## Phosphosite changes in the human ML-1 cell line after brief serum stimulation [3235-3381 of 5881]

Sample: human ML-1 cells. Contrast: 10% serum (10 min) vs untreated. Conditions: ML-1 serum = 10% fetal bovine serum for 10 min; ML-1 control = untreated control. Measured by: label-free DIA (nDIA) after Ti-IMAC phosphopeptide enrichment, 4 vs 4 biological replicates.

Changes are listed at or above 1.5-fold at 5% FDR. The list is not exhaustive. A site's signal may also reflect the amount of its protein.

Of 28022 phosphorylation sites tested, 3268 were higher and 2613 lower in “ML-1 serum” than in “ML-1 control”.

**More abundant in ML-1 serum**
UBE2O S515 – (E3-independent) E2 ubiquitin-conjugating enzyme [Q9C0C9]: 3.1x, 4/4 agree, q=8e-05
UBE4B S383 – Ubiquitin conjugation factor E4 B [O95155]: 3.1x, 4/4 agree, q=0.01
RELB S573 – Transcription factor RelB [Q01201]: 3.1x, 4/4 agree, q=0.0001
NUP50 S221 – Nuclear pore complex protein Nup50 [Q9UKX7]: 3.1x, 4/4 agree, q=0.0001
PDCD4 S313 – Programmed cell death protein 4 [Q53EL6]: 3.1x, 4/4 agree, q=3e-05
PRKCQ S323 – Protein kinase C theta type [Q04759]: 3.1x, 4/4 agree, q=0.005
TP73 S412 – Tumor protein p73 [O15350]: 3.1x, 4/4 agree, q=0.005
UBFD1 S70 – Ubiquitin domain-containing protein UBFD1 [O14562]: 3.1x, 4/4 agree, q=0.05
PKP4 S510 – Plakophilin-4 [Q99569]: 3.1x, 4/4 agree, q=0.002
NUP133 S45 – Nuclear pore complex protein Nup133 [Q8WUM0]: 3.1x, 4/4 agree, q=0.008
GAB2 S264 – GRB2-associated-binding protein 2 [Q9UQC2]: 3.1x, 4/4 agree, q=0.002
G3BP1 S339 – Ras GTPase-activating protein-binding protein 1 [Q13283]: 3.1x, 4/4 agree, q=0.03
PRRC2B S166 – Protein PRRC2B [Q5JSZ5]: 3.1x, 4/4 agree, q=0.003
TMEM131 S1863 – Transmembrane protein 131 [Q92545]: 3.1x, 4/4 agree, q=0.0003
DOCK1 T1767 – Dedicator of cytokinesis protein 1 [Q14185]: 3.1x, 4/4 agree, q=0.004
FUNDC2 S151 – FUN14 domain-containing protein 2 [Q9BWH2]: 3.1x, 4/4 agree, q=0.0002
AHNAK S210 – Neuroblast differentiation-associated protein AHNAK [Q09666]: 3.1x, 4/4 agree, q=0.0001
PDXDC1 T691 – Pyridoxal-dependent decarboxylase domain-containing protein 1 [Q6P996]: 3.1x, 4/4 agree, q=0.05
EHBP1 S1019 – EH domain-binding protein 1 [Q8NDI1]: 3.1x, 4/4 agree, q=0.0001
RB1 T625 – Retinoblastoma-associated protein [P06400]: 3.1x, 4/4 agree, q=0.0006
BMP2K S1111 – BMP-2-inducible protein kinase [Q9NSY1]: 3.1x, 4/4 agree, q=0.003
ZNF462 S2169 – Zinc finger protein 462 [Q96JM2]: 3.1x, 4/4 agree, q=0.0005
PRICKLE3 S453 – Prickle planar cell polarity protein 3 [O43900]: 3.1x, 4/4 agree, q=0.003
ZNF385A S384 – Zinc finger protein 385A [Q96PM9]: 3.1x, 4/4 agree, q=0.008
RCSD1 S127 – CapZ-interacting protein [Q6JBY9]: 3.1x, 4/4 agree, q=0.0002
WDR70 S621 – WD repeat-containing protein 70 [Q9NW82]: 3.1x, 4/4 agree, q=0.008
LMCD1 S16 – LIM and cysteine-rich domains protein 1 [Q9NZU5]: 3.1x, 4/4 agree, q=0.01
IRF2 Y301 – Interferon regulatory factor 2 [P14316]: 3.1x, 4/4 agree, q=0.03
ARHGEF7 T603 – Rho guanine nucleotide exchange factor 7 [Q14155]: 3x, 4/4 agree, q=0.02
HDAC7 S464 – Histone deacetylase 7 [Q8WUI4]: 3x, 4/4 agree, q=0.0006
SIN3A T284 – Paired amphipathic helix protein Sin3a [Q96ST3]: 3x, 4/4 agree, q=0.0004
NES S831 – Nestin [P48681]: 3x, 4/4 agree, q=0.01
TSC2 S1364 – Tuberin [P49815]: 3x, 4/4 agree, q=0.0001
RBM33 T946 – RNA-binding protein 33 [Q96EV2]: 3x, 4/4 agree, q=0.01
CORO7 S465 – Coronin-7 [P57737]: 3x, 4/4 agree, q=0.001
NHSL3 S979 – NHS-like protein 3 [Q9P206]: 3x, 4/4 agree, q=0.002
PHF8 S1021 – Histone lysine demethylase PHF8 [Q9UPP1]: 3x, 4/4 agree, q=0.0002
CLIP4 S609 – CAP-Gly domain-containing linker protein 4 [Q8N3C7]: 3x, 4/4 agree, q=9e-05
HSPD1 Y90 – 60 kDa heat shock protein, mitochondrial [P10809]: 3x, 4/4 agree, q=0.04
AHNAK S1068 – Neuroblast differentiation-associated protein AHNAK [Q09666]: 3x, 4/4 agree, q=5e-06
SYNJ2 T510 – Synaptojanin-2 [O15056]: 3x, 4/4 agree, q=7e-05
MVB12A S163 – Multivesicular body subunit 12A [Q96EY5]: 3x, 4/4 agree, q=0.005
NHSL3 Y982 – NHS-like protein 3 [Q9P206]: 3x, 4/4 agree, q=0.003
SLX9 T138 – Ribosome biogenesis protein SLX9 homolog [Q9NSI2]: 3x, 4/4 agree, q=0.004
MSN S536 – Moesin [P26038]: 3x, 4/4 agree, q=0.02
CC2D1A S253 – Coiled-coil and C2 domain-containing protein 1A [Q6P1N0]: 3x, 4/4 agree, q=0.006
MAP1A T1835 – Microtubule-associated protein 1A [P78559]: 3x, 4/4 agree, q=0.0007
PRR36 T1082 – Proline-rich protein 36 [Q9H6K5]: 3x, 4/4 agree, q=0.03
PPP1R12A S507 – Protein phosphatase 1 regulatory subunit 12A [O14974]: 3x, 4/4 agree, q=1e-05
JCAD S1194 – Junctional cadherin 5-associated protein [Q9P266]: 3x, 4/4 agree, q=0.04
CELSR1 S2764 – Cadherin EGF LAG seven-pass G-type receptor 1 [Q9NYQ6]: 3x, 4/4 agree, q=0.0001
TTC3 S1009 – E3 ubiquitin-protein ligase TTC3 [P53804]: 3x, 4/4 agree, q=0.01
PITPNM1 S600 – Membrane-associated phosphatidylinositol transfer protein 1 [O00562]: 3x, 4/4 agree, q=0.03
LRRC41 T327 – Leucine-rich repeat-containing protein 41 [Q15345]: 3x, 4/4 agree, q=0.002
TAF4 T47 – Transcription initiation factor TFIID subunit 4 [O00268]: 3x, 4/4 agree, q=0.002
HBS1L S67 – HBS1-like protein [Q9Y450]: 3x, 4/4 agree, q=0.02
AHDC1 S1187 – Transcription factor Gibbin [Q5TGY3]: 3x, 4/4 agree, q=7e-05
GPATCH2 S129 – G patch domain-containing protein 2 [Q9NW75]: 3x, 4/4 agree, q=0.003
MTSS2 S601 – Protein MTSS 2 [Q765P7]: 3x, 4/4 agree, q=4e-05
STXBP5 S900 – Syntaxin-binding protein 5 [Q5T5C0]: 3x, 4/4 agree, q=0.02
DENND4C S1244 – DENN domain-containing protein 4C [Q5VZ89]: 3x, 4/4 agree, q=0.004
AHNAK2 S1712 – Protein AHNAK2 [Q8IVF2]: 3x, 4/4 agree, q=0.002
TNKS1BP1 S1029 – 182 kDa tankyrase-1-binding protein [Q9C0C2]: 3x, 4/4 agree, q=0.0004
SRCAP T2682 – Helicase SRCAP [Q6ZRS2]: 3x, 4/4 agree, q=0.03
ARHGAP32 S594 – Rho GTPase-activating protein 32 [A7KAX9]: 3x, 4/4 agree, q=0.0002
PTPDC1 S534 – Protein tyrosine phosphatase domain-containing protein 1 [A2A3K4]: 3x, 4/4 agree, q=0.03
MAST4 S266 – Microtubule-associated serine/threonine-protein kinase 4 [O15021]: 3x, 4/4 agree, q=0.002
SH3D19 S275 – SH3 domain-containing protein 19 [Q5HYK7]: 3x, 4/4 agree, q=0.002
PPFIA3 S75 – Liprin-alpha-3 [O75145]: 3x, 4/4 agree, q=0.002
LNPEP S91 – Leucyl-cystinyl aminopeptidase [Q9UIQ6]: 3x, 4/4 agree, q=0.01
NAV2 S1970 – Neuron navigator 2 [Q8IVL1]: 3x, 4/4 agree, q=0.02
KIF4A S801 – Chromosome-associated kinesin KIF4A [O95239]: 3x, 4/4 agree, q=9e-05
RAF1 S29 – RAF proto-oncogene serine/threonine-protein kinase [P04049]: 3x, 4/4 agree, q=0.0002
CKAP5 S1861 – Cytoskeleton-associated protein 5 [Q14008]: 3x, 4/4 agree, q=0.02

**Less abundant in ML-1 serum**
SUPT5H Y802 – Transcription elongation factor SPT5 [O00267]: 2.4x, 4/4 agree, q=0.003
TNS2 S498 – Tensin-2 [Q63HR2]: 2.4x, 4/4 agree, q=0.003
ITPRID2 S330 – Protein ITPRID2 [P28290]: 2.4x, 4/4 agree, q=0.0003
RPAP1 S72 – RNA polymerase II-associated protein 1 [Q9BWH6]: 2.4x, 4/4 agree, q=0.009
SETD2 S532 – Histone-lysine N-methyltransferase SETD2 [Q9BYW2]: 2.4x, 4/4 agree, q=0.002
PRICKLE2 S740 – Prickle-like protein 2 [Q7Z3G6]: 2.4x, 4/4 agree, q=0.01
ANTXR1 S381 – Anthrax toxin receptor 1 [Q9H6X2]: 2.3x, 4/4 agree, q=0.002
LZTS1 S254 – Leucine zipper putative tumor suppressor 1 [Q9Y250]: 2.3x, 4/4 agree, q=0.003
TPD52L1 S149 – Tumor protein D53 [Q16890]: 2.3x, 4/4 agree, q=0.003
CCDC82 T227 – Coiled-coil domain-containing protein 82 [Q8N4S0]: 2.3x, 4/4 agree, q=0.02
MEF2A T415 – Myocyte-specific enhancer factor 2A [Q02078]: 2.3x, 4/4 agree, q=0.005
MICALL2 S318 – MICAL-like protein 2 [Q8IY33]: 2.3x, 4/4 agree, q=0.01
DNAJC6 Y752 – Auxilin [O75061]: 2.3x, 4/4 agree, q=0.02
AKAP13 S2728 – A-kinase anchor protein 13 [Q12802]: 2.3x, 4/4 agree, q=0.0002
CEP170B S1545 – Centrosomal protein of 170 kDa protein B [Q9Y4F5]: 2.3x, 4/4 agree, q=0.005
PABIR2 S227 – PABIR family member 2 [Q7Z309]: 2.3x, 4/4 agree, q=0.005
ARMCX3 S119 – Armadillo repeat-containing X-linked protein 3 [Q9UH62]: 2.3x, 4/4 agree, q=0.01
AGFG1 T177 – Arf-GAP domain and FG repeat-containing protein 1 [P52594]: 2.3x, 4/4 agree, q=0.02
SIPA1L2 S1650 – Signal-induced proliferation-associated 1-like protein 2 [Q9P2F8]: 2.3x, 4/4 agree, q=0.004
SIPA1L2 S1652 – Signal-induced proliferation-associated 1-like protein 2 [Q9P2F8]: 2.3x, 4/4 agree, q=0.004
UNG T60 – Uracil-DNA glycosylase [P13051]: 2.3x, 4/4 agree, q=0.0002
RB1 S855 – Retinoblastoma-associated protein [P06400]: 2.3x, 4/4 agree, q=0.05
WDR33 S7 – pre-mRNA 3' end processing protein WDR33 [Q9C0J8]: 2.3x, 4/4 agree, q=0.0001
LYSMD1 S33 – LysM and putative peptidoglycan-binding domain-containing protein 1 [Q96S90]: 2.3x, 4/4 agree, q=0.007
COG4 S6 – Conserved oligomeric Golgi complex subunit 4 [Q9H9E3]: 2.3x, 4/4 agree, q=0.04
CGN T34 – Cingulin [Q9P2M7]: 2.3x, 4/4 agree, q=0.02
UVRAG S689 – UV radiation resistance-associated gene protein [Q9P2Y5]: 2.3x, 4/4 agree, q=0.01
FLNB S2418 – Filamin-B [O75369]: 2.3x, 4/4 agree, q=0.002
TMEM50A S2 – Transmembrane protein 50A [O95807]: 2.3x, 4/4 agree, q=0.001
LIMD1 S421 – LIM domain-containing protein 1 [Q9UGP4]: 2.3x, 4/4 agree, q=0.03
RRM2 S20 – Ribonucleoside-diphosphate reductase subunit M2 [P31350]: 2.3x, 4/4 agree, q=7e-05
TRIM46 S88 – Tripartite motif-containing protein 46 [Q7Z4K8]: 2.3x, 4/4 agree, q=0.01
CNOT3 S507 – CCR4-NOT transcription complex subunit 3 [O75175]: 2.3x, 4/4 agree, q=8e-05
DNAAF2 T650 – Protein kintoun [Q9NVR5]: 2.3x, 4/4 agree, q=0.003
ESYT2 T701 – Extended synaptotagmin-2 [A0FGR8]: 2.3x, 4/4 agree, q=0.04
PPP1R3D S133 – Protein phosphatase 1 regulatory subunit 3D [O95685]: 2.3x, 4/4 agree, q=0.03
CNNM1 S722 – Metal transporter CNNM1 [Q9NRU3]: 2.3x, 4/4 agree, q=0.002
EPN1 T470 – Epsin-1 [Q9Y6I3]: 2.3x, 4/4 agree, q=0.0005
PDE7A S97 – High affinity 3',5'-cyclic-AMP phosphodiesterase 7A [Q13946]: 2.3x, 4/4 agree, q=0.01
TAF3 T501 – Transcription initiation factor TFIID subunit 3 [Q5VWG9]: 2.3x, 4/4 agree, q=0.02
ITPRID2 S270 – Protein ITPRID2 [P28290]: 2.3x, 4/4 agree, q=7e-05
ASF1B S198 – Histone chaperone ASF1B [Q9NVP2]: 2.3x, 4/4 agree, q=0.05
LARP1 S774 – La-related protein 1 [Q6PKG0]: 2.3x, 4/4 agree, q=6e-05
RB1CC1 S253 – RB1-inducible coiled-coil protein 1 [Q8TDY2]: 2.3x, 4/4 agree, q=0.01
PDCD4 S323 – Programmed cell death protein 4 [Q53EL6]: 2.3x, 4/4 agree, q=0.002
CELSR2 S2648 – Cadherin EGF LAG seven-pass G-type receptor 2 [Q9HCU4]: 2.3x, 4/4 agree, q=0.0008
EPB41L1 S704 – Band 4.1-like protein 1 [Q9H4G0]: 2.3x, 4/4 agree, q=0.009
ALX4 S200 – Homeobox protein aristaless-like 4 [Q9H161]: 2.3x, 4/4 agree, q=0.01
PITPNC1 S270 – Cytoplasmic phosphatidylinositol transfer protein 1 [Q9UKF7]: 2.3x, 4/4 agree, q=0.002
NFIX S361 – Nuclear factor 1 X-type [Q14938]: 2.3x, 4/4 agree, q=0.01
EGFR S1045 – Epidermal growth factor receptor [P00533]: 2.3x, 4/4 agree, q=0.002
NDRG3 S341 – Protein NDRG3 [Q9UGV2]: 2.3x, 4/4 agree, q=0.04
RPP38 S253 – Ribonuclease P protein subunit p38 [P78345]: 2.3x, 4/4 agree, q=0.009
NUP35 S261 – Nucleoporin NUP35 [Q8NFH5]: 2.3x, 4/4 agree, q=0.04
FAM171A1 S360 – Protein FAM171A1 [Q5VUB5]: 2.3x, 4/4 agree, q=0.05
FCHO2 S387 – F-BAR domain only protein 2 [Q0JRZ9]: 2.3x, 4/4 agree, q=0.0003
KIF26B T881 – Kinesin-like protein KIF26B [Q2KJY2]: 2.3x, 4/4 agree, q=0.04
CTNND1 S895 – Catenin delta-1 [O60716]: 2.3x, 4/4 agree, q=0.008
SPEN T2460 – Msx2-interacting protein [Q96T58]: 2.3x, 4/4 agree, q=0.001
BCR S473 – Breakpoint cluster region protein [P11274]: 2.3x, 4/4 agree, q=0.007
MAP3K11 S507 – Mitogen-activated protein kinase kinase kinase 11 [Q16584]: 2.3x, 4/4 agree, q=0.0004
ACIN1 S386 – Apoptotic chromatin condensation inducer in the nucleus [Q9UKV3]: 2.3x, 4/4 agree, q=0.03
ACIN1 S388 – Apoptotic chromatin condensation inducer in the nucleus [Q9UKV3]: 2.3x, 4/4 agree, q=0.03
APC S908 – Adenomatous polyposis coli protein [P25054]: 2.3x, 4/4 agree, q=0.04
RASAL2 S803 – Ras GTPase-activating protein nGAP [Q9UJF2]: 2.3x, 4/4 agree, q=0.0009
USO1 S106 – General vesicular transport factor p115 [O60763]: 2.3x, 4/4 agree, q=0.03
CDKL5 S497 – Cyclin-dependent kinase-like 5 [O76039]: 2.3x, 4/4 agree, q=0.01
ENKD1 S91 – Enkurin domain-containing protein 1 [Q9H0I2]: 2.3x, 4/4 agree, q=0.03
CTNNA1 T2 – Catenin alpha-1 [P35221]: 2.3x, 4/4 agree, q=0.03
CYFIP1 T1068 – Cytoplasmic FMR1-interacting protein 1 [Q7L576]: 2.3x, 4/4 agree, q=0.003
CARMIL2 S1176 – Capping protein, Arp2/3 and myosin-I linker protein 2 [Q6F5E8]: 2.3x, 4/4 agree, q=0.006
F2R S400 – Proteinase-activated receptor 1 [P25116]: 2.3x, 4/4 agree, q=0.03
CCDC9B S193 – Coiled-coil domain-containing protein 9B [Q6ZUT6]: 2.3x, 4/4 agree, q=0.03